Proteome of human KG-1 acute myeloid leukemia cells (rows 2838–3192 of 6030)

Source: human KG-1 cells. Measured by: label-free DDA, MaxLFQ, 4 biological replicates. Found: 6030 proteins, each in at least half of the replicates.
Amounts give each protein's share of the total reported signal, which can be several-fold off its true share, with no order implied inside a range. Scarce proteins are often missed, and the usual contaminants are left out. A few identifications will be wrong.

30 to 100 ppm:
• ABHD12
• ABI1
• ADD1
• AFG2A
• AGL
• ALG1
• ANLN
• APBB1IP
• ARID1B
• ARL1
• ARL3
• ARMT1
• ARPP19
• ASAP1
• ATRX
• ATXN2
• AURKB
• BABAM1
• BAG3
• BCL2L13
• BDH1
• BOD1L1
• BRK1
• BUD31
• CACNA2D1
• CAPN2
• CASP4
• CBFA2T3
• CCNB1
• CDKAL1
• CELF1
• CHAF1A
• CHAF1B
• CHCHD4
• CHEK1
• CKS1B
• CNOT10
• CNOT3
• COQ9
• COX20
• COX6A1
• CPPED1
• CRIP1
• CRYBG1
• CSNK1A1/CSNK1A1L
• CTSB
• CUTC
• CXXC1
• DCK
• DCUN1D1
• DDX28
• DEGS1
• DIS3L2
• DLGAP5
• DOCK7
• DOK1
• DPH5
• DPP9
• DPYSL2
• DRG2
• DUSP12
• DYNC1LI2
• DYNC2H1
• EDEM3
• EED
• EEF1A2
• EIF4EBP1
• ELF1
• ELOVL5
• ELP2
• ELP3
• EMC7
• EMSY
• ENOPH1
• EXOC1
• EXOC8
• EXOSC3
• EXOSC5
• FAHD1
• FAM3C
• FAM98A
• FCHSD2
• FN1
• FNTB
• FOXRED1
• FRG1
• GAA
• GAK
• GALK2
• GBA1
• GCFC2
• GCSAML
• GCSH
• GLB1
• GMPPB
• GMPR
• GNAI3
• GNPDA1
• GTF2B
• GUK1
• HAUS6
• HDHD2
• HEATR5B
• HEBP2
• HMG20A
• HS2ST1
• HSBP1
• IL18
• INCENP
• INTS4
• INTS5
• IRAG2
• IST1
• ISY1
• ITGAM
• KDM2A
• KDM4B
• KDSR
• KIAA1143
• KMT2A
• KMT2C
• KNOP1
• KYAT3
• LARP7
• LIMD1
• LMNA
• LNPK
• LPCAT3
• LSM6
• LYPLAL1
• MAGED2
• MAK16
• MAP3K7
• MAVS
• MED1
• MFN2
• MICOS13
• MLC1
• MORC2
• MPG
• MPP1
• MRM1
• MRPL27
• MRPL30
• MRPL58
• MRPS10
• MRPS14
• MRPS15
• MRPS17
• MRPS24
• MRPS6
• MSH3
• MT-CO1
• MT2A/MT1G
• MVD
• MYH14
• MYO5A
• NCDN
• NDUFB5
• NFKB2
• NGLY1
• NHLRC2
• NLRC3
• NOL7
• NUBP1
• NUDCD2
• NUF2
• OGA
• ORC3
• ORC4
• PAPSS1
• PDCD2L
• PDE7A
• PDLIM7
• PELO
• PEX11B
• PFDN4
• PGRMC2
• PIGK
• PIK3AP1
• PNO1
• POLR1F
• POLR3A
• POM121
• PPHLN1
• PPIL3
• PPM1B
• PPP1R14B
• PQBP1
• PRCC
• PRPF38B
• PRSS57
• PTP4A2
• PTPN2
• QRICH1
• QTRT1
• RABGGTA
• RACGAP1
• RB1CC1
• RBBP5
• RBM5
• RCL1
• RDH13
• REEP5
• REXO4
• RFT1
• RIPK1
• RNF214
• RPS6KA4
• RPUSD2
• RPUSD4
• RSBN1L
• RTF2
• RTN3
• RUNX1
• RUNX3
• S100P
• SAAL1
• SACS
• SAMD9
• SCD
• SEC62
• SH3KBP1
• SIRT5
• SLC2A1
• SLC38A5
• SMAP1
• SMN1
• SPG21
• SRGAP2
• STK24
• STRBP
• SUZ12
• SYNE1
• TAB1
• TEX30
• TGOLN2
• THOC7
• TIMM21
• TKFC
• TMA16
• TMEM70
• TNKS1BP1
• TNPO2
• TOR3A
• TRA2A
• TRAF2
• TRAPPC8
• TRIM26
• TRIM65
• TRMT61A
• TTK
• TUBB2B
• TUBB6
• TXNRD2
• UBASH3B
• UBE2S
• UBE3C
• UBL4A
• UPF3B
• USP36
• USP8
• UTP3
• VAC14
• VAMP3
• VPS11
• VPS16
• VPS18
• VPS28
• VPS33A
• VPS33B
• VPS51
• WAC
• WDR70
• WDR76
• XRCC4
• YTHDC1
• ZAP70
• ZMYM2
• ZMYM4
• ZNF143
• ZNF451
• ZNF512
• ZNF622

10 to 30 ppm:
• ACSL5
• ALG5
• AP3S1
• ARHGEF18
• ASF1A
• ATP6AP2
• ATP6V1F
• BCAP29
• BLM
• BMI1
• C11orf68
• CCDC50
• CNOT2
• COX7B
• CREBBP
• CRTAP
• DSTN
• FADS1
• FAM114A2
• GADD45GIP1
• HAX1
• IGF2BP3
• IMP3
• IMP4
• INTS14
• IRF3
• LIMD2
• LRWD1
• MARS2
• MGMT
• MIDEAS
• MRPL10
• MRPL18
• MRPL48
• MRPL57
• NCOA2
• NDRG1
• NDUFA12
• NDUFAF1
• NSA2
• NSMCE2
• NUDCD3
• PEA15
• PEX19/DCAF8
• PHF20L1
• PPIL2
• PTCD1
• PYM1
• RAB34
• RAP2B
• RETSAT
• RHOT1
• RPS27L
• SCLY
• SDE2
• SDF2
• SLC39A7
• SLC7A1
• SMAD4
• SNF8
• SNX17
• SP110
• SPCS1
• SSBP3
• TACO1
• TAF2
• TERF2
• TMEM126A
• TRMT5
• TSC22D4
• UTP25